**Haloferax volcanii aldH2 aldehyde dehydrogenase**

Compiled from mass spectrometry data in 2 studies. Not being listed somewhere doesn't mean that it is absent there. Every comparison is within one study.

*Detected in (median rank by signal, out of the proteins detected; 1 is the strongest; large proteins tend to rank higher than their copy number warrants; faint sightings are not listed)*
cultured cells — no. 59 of 2200 (1 study)

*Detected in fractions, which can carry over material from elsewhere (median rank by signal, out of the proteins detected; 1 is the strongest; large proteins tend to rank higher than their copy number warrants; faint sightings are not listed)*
cultured cells, soluble fraction — no. 95 of 2200 (1 study)
cultured cells, membranes — no. 240 of 2200 (1 study)